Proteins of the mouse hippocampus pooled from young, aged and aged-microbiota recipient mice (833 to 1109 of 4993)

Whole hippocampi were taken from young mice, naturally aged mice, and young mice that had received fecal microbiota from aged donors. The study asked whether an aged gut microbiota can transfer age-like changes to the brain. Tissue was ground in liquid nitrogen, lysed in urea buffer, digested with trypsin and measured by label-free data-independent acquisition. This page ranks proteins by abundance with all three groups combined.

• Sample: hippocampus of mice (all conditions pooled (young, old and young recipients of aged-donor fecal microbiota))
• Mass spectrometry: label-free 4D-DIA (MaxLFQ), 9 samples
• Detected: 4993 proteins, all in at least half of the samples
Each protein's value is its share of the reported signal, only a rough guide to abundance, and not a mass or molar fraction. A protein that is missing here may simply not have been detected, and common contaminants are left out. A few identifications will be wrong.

| gene name | accession | protein | share (ppm) |
| --- | --- | --- | --- |
| Grhpr | Q91Z53 | Glyoxylate reductase/hydroxypyruvate reductase | 150 |
| Mri1 | Q9CQT1 | Methylthioribose-1-phosphate isomerase | 150 |
| Lysmd2 | Q9D7V2 | LysM and putative peptidoglycan-binding domain-containing protein 2 | 150 |
| Gsn | P13020 | Gelsolin | 150 |
| Rph3a | P47708 | Rabphilin-3A | 150 |
| Ube2i | P63280 | SUMO-conjugating enzyme UBC9 | 150 |
| Hacd3 | Q8K2C9 | Very-long-chain (3R)-3-hydroxyacyl-CoA dehydratase 3 | 150 |
| Myef2 | Q8C854 | Myelin expression factor 2 | 150 |
| Grb2 | Q60631 | Growth factor receptor-bound protein 2 | 150 |
| Prxl2b | Q9DB60 | Prostamide/prostaglandin F synthase | 150 |
| Plxna4 | Q80UG2 | Plexin-A4 | 150 |
| Brsk1 | Q5RJI5 | Serine/threonine-protein kinase BRSK1 | 150 |
| Sar1b | Q9CQC9 | Small COPII coat GTPase SAR1B | 150 |
| Epb41l2 | O70318 | Band 4.1-like protein 2 | 150 |
| Pygm | Q9WUB3 | Glycogen phosphorylase, muscle form | 150 |
| Eif3j1/Eif3j2 | Q3UGC7 | Eukaryotic translation initiation factor 3 subunit J-A | 150 |
| Nptxr | Q99J85 | Neuronal pentraxin receptor | 150 |
| Brsk2 | Q69Z98 | Serine/threonine-protein kinase BRSK2 | 150 |
| Rtcb | Q99LF4 | RNA-splicing ligase RtcB homolog | 150 |
| Gstm7 | Q80W21 | Glutathione S-transferase Mu 7 | 150 |
| Dbnl | Q62418 | Drebrin-like protein | 150 |
| Rplp0 | P14869 | Large ribosomal subunit protein uL10 | 150 |
| Pip5k1c | O70161 | Phosphatidylinositol 4-phosphate 5-kinase type-1 gamma | 150 |
| Scai | Q8C8N2 | Protein SCAI | 150 |
| Prdx3 | P20108 | Thioredoxin-dependent peroxide reductase, mitochondrial | 150 |
| Braf | P28028 | Serine/threonine-protein kinase B-raf | 150 |
| Sdr39u1 | Q5M8N4 | Epimerase family protein SDR39U1 | 150 |
| Prkcsh | O08795 | Glucosidase 2 subunit beta | 140 |
| Flot2 | Q60634 | Flotillin-2 | 140 |
| Gpr158 | Q8C419 | Metabotropic glycine receptor | 140 |
| Necab2 | Q91ZP9 | N-terminal EF-hand calcium-binding protein 2 | 140 |
| Guk1 | Q64520 | Guanylate kinase | 140 |
| Tprg1l | Q9DBS2 | Tumor protein p63-regulated gene 1-like protein | 140 |
| Coro1c | Q9WUM4 | Coronin-1C | 140 |
| Stxbp5l | Q5DQR4 | Syntaxin-binding protein 5-like | 140 |
| Actr1b | Q8R5C5 | Beta-centractin | 140 |
| Dnajb4 | Q9D832 | DnaJ homolog subfamily B member 4 | 140 |
| Arfip2 | Q8K221 | Arfaptin-2 | 140 |
| Slc25a1 | Q8JZU2 | Tricarboxylate transport protein, mitochondrial | 140 |
| Nif3l1 | Q9EQ80 | NIF3-like protein 1 | 140 |
| Ctnnb1 | Q02248 | Catenin beta-1 | 140 |
| Cspg5 | Q71M36 | Chondroitin sulfate proteoglycan 5 | 140 |
| Eloc | P83940 | Elongin-C | 140 |
| Trim28 | Q62318 | Transcription intermediary factor 1-beta | 140 |
| Pde1a | Q61481 | Dual specificity calcium/calmodulin-dependent 3',5'-cyclic nucleotide phosphodiesterase 1A | 140 |
| Nfu1 | Q9QZ23 | NFU1 iron-sulfur cluster scaffold homolog, mitochondrial | 140 |
| Pals2 | Q9JLB0 | Protein PALS2 | 140 |
| Ppp1r7 | Q3UM45 | Protein phosphatase 1 regulatory subunit 7 | 140 |
| Ppm1a | P49443 | Protein phosphatase 1A | 140 |
| Mtatp8 | P03930 | ATP synthase F(0) complex subunit 8 | 140 |
| Oat | P29758 | Ornithine aminotransferase, mitochondrial | 140 |
| Ryr2 | E9Q401 | Ryanodine receptor 2 | 140 |
| Ranbp2 | Q9ERU9 | E3 SUMO-protein ligase RanBP2 | 140 |
| Sh3gl1 | Q62419 | Endophilin-A2 | 140 |
| Capns1 | O88456 | Calpain small subunit 1 | 140 |
| Maea | Q4VC33 | E3 ubiquitin-protein transferase MAEA | 140 |
| Ggt7 | Q99JP7 | Glutathione hydrolase 7 | 140 |
| Dhx9 | O70133 | ATP-dependent RNA helicase A | 140 |
| Fn3krp | Q8K274 | Ketosamine-3-kinase | 140 |
| Pelp1 | Q9DBD5 | Proline-, glutamic acid- and leucine-rich protein 1 | 140 |
| Smap1 | Q91VZ6 | Stromal membrane-associated protein 1 | 140 |
| Kalrn | A2CG49 | Kalirin | 140 |
| Bcas1 | Q80YN3 | Breast carcinoma-amplified sequence 1 homolog | 140 |
| Map6d1 | Q14BB9 | MAP6 domain-containing protein 1 | 140 |
| Ass1 | P16460 | Argininosuccinate synthase | 140 |
| Hdgf | P51859 | Hepatoma-derived growth factor | 140 |
| Psma5 | Q9Z2U1 | Proteasome subunit alpha type-5 | 140 |
| Arf6 | P62331 | ADP-ribosylation factor 6 | 140 |
| Slc30a3 | P97441 | Probable proton-coupled zinc antiporter SLC30A3 | 140 |
| Gria3 | Q9Z2W9 | Glutamate receptor 3 | 140 |
| Hars1 | Q61035 | Histidine--tRNA ligase, cytoplasmic | 140 |
| Tomm70 | Q9CZW5 | Mitochondrial import receptor subunit TOM70 | 140 |
| Kiaa1671 | Q8BRV5 | Uncharacterized protein KIAA1671 | 140 |
| Alad | P10518 | Delta-aminolevulinic acid dehydratase | 140 |
| Ctnna2 | Q61301 | Catenin alpha-2 | 140 |
| Eif2s1 | Q6ZWX6 | Eukaryotic translation initiation factor 2 subunit 1 | 130 |
| Slc24a2 | Q8BUN9 | Sodium/potassium/calcium exchanger 2 | 130 |
| Anks1b | Q8BIZ1 | Ankyrin repeat and sterile alpha motif domain-containing protein 1B | 130 |
| Decr1 | Q9CQ62 | 2,4-dienoyl-CoA reductase [(3E)-enoyl-CoA-producing], mitochondrial | 130 |
| Necap1 | Q9CR95 | Adaptin ear-binding coat-associated protein 1 | 130 |
| Hexb | P20060 | Beta-hexosaminidase subunit beta | 130 |
| Kcnma1 | Q08460 | Calcium-activated potassium channel subunit alpha-1 | 130 |
| Actr1a | P61164 | Alpha-centractin | 130 |
| Ap3m2 | Q8R2R9 | AP-3 complex subunit mu-2 | 130 |
| Camkk1 | Q8VBY2 | Calcium/calmodulin-dependent protein kinase kinase 1 | 130 |
| Cntn2 | Q61330 | Contactin-2 | 130 |
| Rab21 | P35282 | Ras-related protein Rab-21 | 130 |
| Atic | Q9CWJ9 | Bifunctional purine biosynthesis protein ATIC | 130 |
| Mtcl3 | Q6NZL0 | Microtubule cross-linking factor 3 | 130 |
| Madd | Q80U28 | MAP kinase-activating death domain protein | 130 |
| Cyc1 | Q9D0M3 | Cytochrome c1, heme protein, mitochondrial | 130 |
| Lancl1 | O89112 | Glutathione S-transferase LANCL1 | 130 |
| Ndufa12 | Q7TMF3 | NADH dehydrogenase [ubiquinone] 1 alpha subcomplex subunit 12 | 130 |
| Psmd2 | Q8VDM4 | 26S proteasome non-ATPase regulatory subunit 2 | 130 |
| Mtx1 | P47802 | Metaxin-1 | 130 |
| Rgs14 | P97492 | Regulator of G-protein signaling 14 | 130 |
| Adam23 | Q9R1V7 | Disintegrin and metalloproteinase domain-containing protein 23 | 130 |
| Adss2 | P46664 | Adenylosuccinate synthetase isozyme 2 | 130 |
| Rbbp4 | Q60972 | Histone-binding protein RBBP4 | 130 |
| Fbl | P35550 | rRNA 2'-O-methyltransferase fibrillarin | 130 |
| Homer1 | Q9Z2Y3 | Homer protein homolog 1 | 130 |
| Rasal1 | Q9Z268 | RasGAP-activating-like protein 1 | 130 |
| Pip4k2b | Q80XI4 | Phosphatidylinositol 5-phosphate 4-kinase type-2 beta | 130 |
| Ahsa1 | Q8BK64 | Activator of 90 kDa heat shock protein ATPase homolog 1 | 130 |
| Coro1b | Q9WUM3 | Coronin-1B | 130 |
| Gabrb3 | P63080 | Gamma-aminobutyric acid receptor subunit beta-3 | 130 |
| Aldh9a1 | Q9JLJ2 | 4-trimethylaminobutyraldehyde dehydrogenase | 130 |
| Vps18 | Q8R307 | Vacuolar protein sorting-associated protein 18 homolog | 130 |
| Wdr47 | Q8CGF6 | WD repeat-containing protein 47 | 130 |
| Cyb5r3 | Q9DCN2 | NADH-cytochrome b5 reductase 3 | 130 |
| Arl6ip1 | Q9JKW0 | ADP-ribosylation factor-like protein 6-interacting protein 1 | 130 |
| Cops2 | P61202 | COP9 signalosome complex subunit 2 | 130 |
| Pls3 | Q99K51 | Plastin-3 | 130 |
| Rpl13a | P19253 | Large ribosomal subunit protein uL13 | 130 |
| App | P12023 | Amyloid-beta precursor protein | 130 |
| Snrpd2 | P62317 | Small nuclear ribonucleoprotein Sm D2 | 130 |
| Pdk3 | Q922H2 | [Pyruvate dehydrogenase (acetyl-transferring)] kinase isozyme 3, mitochondrial | 130 |
| Pld3 | O35405 | 5'-3' exonuclease PLD3 | 130 |
| Hadha | Q8BMS1 | Trifunctional enzyme subunit alpha, mitochondrial | 130 |
| Slc4a10 | Q5DTL9 | Sodium-driven chloride bicarbonate exchanger | 130 |
| Dync1i2 | O88487 | Cytoplasmic dynein 1 intermediate chain 2 | 130 |
| Grin2a | P35436 | Glutamate receptor ionotropic, NMDA 2A | 130 |
| Bcat1 | P24288 | Branched-chain-amino-acid aminotransferase, cytosolic | 130 |
| Psmd1 | Q3TXS7 | 26S proteasome non-ATPase regulatory subunit 1 | 130 |
| Pa2g4 | P50580 | Proliferation-associated protein 2G4 | 130 |
| Lmnb2 | P21619 | Lamin-B2 | 130 |
| Dlg1 | Q811D0 | Disks large homolog 1 | 130 |
| Hapln2 | Q9ESM3 | Hyaluronan and proteoglycan link protein 2 | 130 |
| Kcnd2 | Q9Z0V2 | A-type voltage-gated potassium channel KCND2 | 130 |
| Arfgef1 | G3X9K3 | Brefeldin A-inhibited guanine nucleotide-exchange protein 1 | 130 |
| Rnh1 | Q91VI7 | Ribonuclease inhibitor | 130 |
| Ndrg4 | Q8BTG7 | Protein NDRG4 | 130 |
| Caskin1 | Q6P9K8 | Caskin-1 | 130 |
| Camk2d | Q6PHZ2 | Calcium/calmodulin-dependent protein kinase type II subunit delta | 130 |
| Bphl | Q8R164 | Serine hydrolase BPHL | 130 |
| Slc44a2 | Q8BY89 | Choline transporter-like protein 2 | 130 |
| Prmt1 | Q9JIF0 | Protein arginine N-methyltransferase 1 | 130 |
| Cyth2 | P63034 | Cytohesin-2 | 130 |
| Coasy | Q9DBL7 | Bifunctional coenzyme A synthase | 130 |
| Srgap3 | Q812A2 | SLIT-ROBO Rho GTPase-activating protein 3 | 130 |
| Srr | Q9QZX7 | Serine racemase | 130 |
| C2cd2l | Q80X80 | Phospholipid transfer protein C2CD2L | 130 |
| Ndufa11 | Q9D8B4 | NADH dehydrogenase [ubiquinone] 1 alpha subcomplex subunit 11 | 130 |
| Pcsk1n | Q9QXV0 | ProSAAS | 130 |
| Rnpep | Q8VCT3 | Aminopeptidase B | 130 |
| Ube3c | Q80U95 | Ubiquitin-protein ligase E3C | 130 |
| Xpnpep1 | Q6P1B1 | Xaa-Pro aminopeptidase 1 | 130 |
| Prxl2a | Q9CYH2 | Peroxiredoxin-like 2A | 130 |
| Arhgap39 | P59281 | Rho GTPase-activating protein 39 | 130 |
| Macroh2a1 | Q9QZQ8 | Core histone macro-H2A.1 | 130 |
| Tpp2 | Q64514 | Tripeptidyl-peptidase 2 | 130 |
| Cct5 | P80316 | T-complex protein 1 subunit epsilon | 130 |
| Endod1 | Q8C522 | Endonuclease domain-containing 1 protein | 120 |
| Dock4 | P59764 | Dedicator of cytokinesis protein 4 | 120 |
| Arl3 | Q9WUL7 | ADP-ribosylation factor-like protein 3 | 120 |
| Mrpl12 | Q9DB15 | Large ribosomal subunit protein bL12m | 120 |
| Ndufs6 | P52503 | NADH dehydrogenase [ubiquinone] iron-sulfur protein 6, mitochondrial | 120 |
| Psmc1 | P62192 | 26S proteasome regulatory subunit 4 | 120 |
| Ganab | Q8BHN3 | Neutral alpha-glucosidase AB | 120 |
| Nrxn3 | Q6P9K9 | Neurexin-3 | 120 |
| Aak1 | Q3UHJ0 | AP2-associated protein kinase 1 | 120 |
| Ptpre | P49446 | Receptor-type tyrosine-protein phosphatase epsilon | 120 |
| Naxd | Q9CZ42 | ATP-dependent (S)-NAD(P)H-hydrate dehydratase | 120 |
| Pacsin2 | Q9WVE8 | Protein kinase C and casein kinase substrate in neurons protein 2 | 120 |
| Agfg1 | Q8K2K6 | Arf-GAP domain and FG repeat-containing protein 1 | 120 |
| Psmd7 | P26516 | 26S proteasome non-ATPase regulatory subunit 7 | 120 |
| Fam98b | Q80VD1 | Protein FAM98B | 120 |
| Psmd13 | Q9WVJ2 | 26S proteasome non-ATPase regulatory subunit 13 | 120 |
| Acsbg1 | Q99PU5 | Long-chain-fatty-acid--CoA ligase ACSBG1 | 120 |
| Grm5 | Q3UVX5 | Metabotropic glutamate receptor 5 | 120 |
| Grin2b | Q01097 | Glutamate receptor ionotropic, NMDA 2B | 120 |
| Sh3bgrl2 | Q8BG73 | SH3 domain-binding glutamic acid-rich-like protein 2 | 120 |
| Psmd6 | Q99JI4 | 26S proteasome non-ATPase regulatory subunit 6 | 120 |
| Ehd4 | Q9EQP2 | EH domain-containing protein 4 | 120 |
| Afg3l2 | Q8JZQ2 | Mitochondrial inner membrane m-AAA protease component AFG3L2 | 120 |
| Aldh3b1 | Q80VQ0 | Aldehyde dehydrogenase family 3 member B1 | 120 |
| Cops5 | O35864 | COP9 signalosome complex subunit 5 | 120 |
| Sugt1 | Q9CX34 | Protein SGT1 homolog | 120 |
| Psmb4 | P99026 | Proteasome subunit beta type-4 | 120 |
| Inpp4a | Q9EPW0 | Inositol polyphosphate-4-phosphatase type I A | 120 |
| Hsd17b10 | O08756 | 3-hydroxyacyl-CoA dehydrogenase type-2 | 120 |
| Mtdh | Q80WJ7 | Protein LYRIC | 120 |
| Ddost | O54734 | Dolichyl-diphosphooligosaccharide--protein glycosyltransferase 48 kDa subunit | 120 |
| Cnr1 | P47746 | Cannabinoid receptor 1 | 120 |
| Nptx1 | Q62443 | Neuronal pentraxin-1 | 120 |
| Cygb | Q9CX80 | Cytoglobin | 120 |
| Kif21a | Q9QXL2 | Kinesin-like protein KIF21A | 120 |
| Lmna | P48678 | Prelamin-A/C | 120 |
| Enoph1 | Q8BGB7 | Enolase-phosphatase E1 | 120 |
| Syncrip | Q7TMK9 | Heterogeneous nuclear ribonucleoprotein Q | 120 |
| Purb | O35295 | Transcriptional regulator protein Pur-beta | 120 |
| Ugp2 | Q91ZJ5 | UTP--glucose-1-phosphate uridylyltransferase | 120 |
| Ddb1 | Q3U1J4 | DNA damage-binding protein 1 | 120 |
| Hnrnpab | Q99020 | Heterogeneous nuclear ribonucleoprotein A/B | 120 |
| Ap3d1 | O54774 | AP-3 complex subunit delta-1 | 120 |
| Psmc5 | P62196 | 26S proteasome regulatory subunit 8 | 120 |
| Krt8 | P11679 | Keratin, type II cytoskeletal 8 | 120 |
| Coro2b | Q8BH44 | Coronin-2B | 120 |
| Sbf1 | Q6ZPE2 | Myotubularin-related protein 5 | 120 |
| Hyou1 | Q9JKR6 | Hypoxia up-regulated protein 1 | 120 |
| Hsd17b4 | P51660 | Peroxisomal multifunctional enzyme type 2 | 120 |
| Serpina3k | P07759 | Serine protease inhibitor A3K | 120 |
| Pdcd10 | Q8VE70 | Programmed cell death protein 10 | 120 |
| Hnrnph2 | P70333 | Heterogeneous nuclear ribonucleoprotein H2 | 120 |
| Mapk10 | Q61831 | Mitogen-activated protein kinase 10 | 120 |
| Agk | Q9ESW4 | Acylglycerol kinase, mitochondrial | 120 |
| Pacs1 | Q8K212 | Phosphofurin acidic cluster sorting protein 1 | 120 |
| Ptpn11 | P35235 | Tyrosine-protein phosphatase non-receptor type 11 | 120 |
| Dctn5 | Q9QZB9 | Dynactin subunit 5 | 120 |
| Stx7 | O70439 | Syntaxin-7 | 120 |
| Phpt1 | Q9DAK9 | 14 kDa phosphohistidine phosphatase | 120 |
| Rpl10l/Rpl10 | P86048 | Large ribosomal subunit protein uL16-like | 120 |
| Slc4a7 | Q8BTY2 | Sodium bicarbonate cotransporter 3 | 120 |
| Ak5 | Q920P5 | Adenylate kinase isoenzyme 5 | 120 |
| Idh2 | P54071 | Isocitrate dehydrogenase [NADP], mitochondrial | 110 |
| Mras | O08989 | Ras-related protein M-Ras | 110 |
| Shank1 | D3YZU1 | SH3 and multiple ankyrin repeat domains protein 1 | 110 |
| Prkar1b | P12849 | cAMP-dependent protein kinase type I-beta regulatory subunit | 110 |
| Ptprd | Q64487 | Receptor-type tyrosine-protein phosphatase delta | 110 |
| Psmc6 | P62334 | 26S proteasome regulatory subunit 10B | 110 |
| Pnp | P23492 | Purine nucleoside phosphorylase | 110 |
| Stxbp6 | Q8R3T5 | Syntaxin-binding protein 6 | 110 |
| Arsb | P50429 | Arylsulfatase B | 110 |
| Kif1a | P33173 | Kinesin-like protein KIF1A | 110 |
| Ablim2 | Q8BL65 | Actin-binding LIM protein 2 | 110 |
| Acta2 | P62737 | Actin, aortic smooth muscle | 110 |
| Dnm3 | Q8BZ98 | Dynamin-3 | 110 |
| Dclk1 | Q9JLM8 | Serine/threonine-protein kinase DCLK1 | 110 |
| Scp2 | P32020 | Sterol carrier protein 2 | 110 |
| Mtco2 | P00405 | Cytochrome c oxidase subunit 2 | 110 |
| Mettl26 | Q9DCS2 | Methyltransferase-like 26 | 110 |
| Acyp2 | P56375 | Acylphosphatase-2 | 110 |
| Hagh | Q99KB8 | Hydroxyacylglutathione hydrolase, mitochondrial | 110 |
| Hibch | Q8QZS1 | 3-hydroxyisobutyryl-CoA hydrolase, mitochondrial | 110 |
| Cd47 | Q61735 | Leukocyte surface antigen CD47 | 110 |
| Mapk3 | Q63844 | Mitogen-activated protein kinase 3 | 110 |
| Gsk3a | Q2NL51 | Glycogen synthase kinase-3 alpha | 110 |
| Tmem9b | Q9JJR8 | Transmembrane protein 9B | 110 |
| Tars1 | Q9D0R2 | Threonine--tRNA ligase 1, cytoplasmic | 110 |
| Plppr4 | Q7TME0 | Phospholipid phosphatase-related protein type 4 | 110 |
| Osbpl1a | Q91XL9 | Oxysterol-binding protein-related protein 1 | 110 |
| Tbcb | Q9D1E6 | Tubulin-folding cofactor B | 110 |
| Rims1 | Q99NE5 | Regulating synaptic membrane exocytosis protein 1 | 110 |
| Atp2b4 | Q6Q477 | Plasma membrane calcium-transporting ATPase 4 | 110 |
| Impact | O55091 | Protein IMPACT | 110 |
| Rdh14 | Q9ERI6 | Retinol dehydrogenase 14 | 110 |
| Adgrl1 | Q80TR1 | Adhesion G protein-coupled receptor L1 | 110 |
| Lingo1 | Q9D1T0 | Leucine-rich repeat and immunoglobulin-like domain-containing nogo receptor-interacting protein 1 | 110 |
| Ampd2 | Q9DBT5 | AMP deaminase 2 | 110 |
| Cul5 | Q9D5V5 | Cullin-5 | 110 |
| Osgep | Q8BWU5 | tRNA N6-adenosine threonylcarbamoyltransferase | 110 |
| Sccpdh | Q8R127 | Saccharopine dehydrogenase-like oxidoreductase | 110 |
| Rpn1 | Q91YQ5 | Dolichyl-diphosphooligosaccharide--protein glycosyltransferase subunit 1 | 110 |
| Mtch1 | Q791T5 | Mitochondrial carrier homolog 1 | 110 |
| Nlgn2 | Q69ZK9 | Neuroligin-2 | 110 |
| Map2k6 | P70236 | Dual specificity mitogen-activated protein kinase kinase 6 | 110 |
| Eif4e | P63073 | Eukaryotic translation initiation factor 4E | 110 |
| Klc2 | O88448 | Kinesin light chain 2 | 110 |
| Kctd12 | Q6WVG3 | BTB/POZ domain-containing protein KCTD12 | 110 |
| Tardbp | Q921F2 | TAR DNA-binding protein 43 | 110 |
| Serbp1 | Q9CY58 | SERPINE1 mRNA-binding protein 1 | 110 |
| Echdc1 | Q9D9V3 | Ethylmalonyl-CoA decarboxylase | 110 |
| Gad1 | P48318 | Glutamate decarboxylase 1 | 110 |
| Actl6b | Q99MR0 | Actin-like protein 6B | 110 |
| Cacybp | Q9CXW3 | Calcyclin-binding protein | 110 |
| Aqp4 | P55088 | Aquaporin-4 | 110 |
| Nol3 | Q9D1X0 | Nucleolar protein 3 | 110 |
| Chrm1 | P12657 | Muscarinic acetylcholine receptor M1 | 110 |
| Elavl3 | Q60900 | ELAV-like protein 3 | 110 |
| Bcap31 | Q61335 | B-cell receptor-associated protein 31 | 110 |
| Gsr | P47791 | Glutathione reductase, mitochondrial | 110 |
| Gpx1 | P11352 | Glutathione peroxidase 1 | 110 |
| Lsm14a | Q8K2F8 | Protein LSM14 homolog A | 110 |
| Slc25a46 | Q9CQS4 | Mitochondrial outer membrane protein SLC25A46 | 110 |
| Eif3f | Q9DCH4 | Eukaryotic translation initiation factor 3 subunit F | 110 |
| Erp29 | P57759 | Endoplasmic reticulum resident protein 29 | 110 |
| Psmd5 | Q8BJY1 | 26S proteasome non-ATPase regulatory subunit 5 | 110 |